Title: KIAA0528 (KIAA0528, isoform CRA_b), Homo sapiens

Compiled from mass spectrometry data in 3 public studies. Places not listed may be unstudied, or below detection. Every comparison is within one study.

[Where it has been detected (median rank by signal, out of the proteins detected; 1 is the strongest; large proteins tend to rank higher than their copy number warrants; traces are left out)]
  gingival fibroblasts (Homo sapiens with Human alphaherpesvirus 1)	#3000 of 5200 (1 study)
  SH-SY5Y cells	#4900 of 8700 (1 study)
  MAST109 cells	#5100 of 8700 (1 study)
  KCNR cells	#5500 of 8700 (1 study)
  Mast97 cells	#5600 of 8700 (1 study)

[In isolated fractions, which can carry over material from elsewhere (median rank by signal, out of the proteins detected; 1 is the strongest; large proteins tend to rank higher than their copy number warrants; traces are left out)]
  A549 cells, early endosomes (Homo sapiens with Influenza A virus)	#1600 of 7400 (1 study)
  A549 cells, late endosomes (Homo sapiens with Influenza A virus)	#2000 of 7200 (1 study)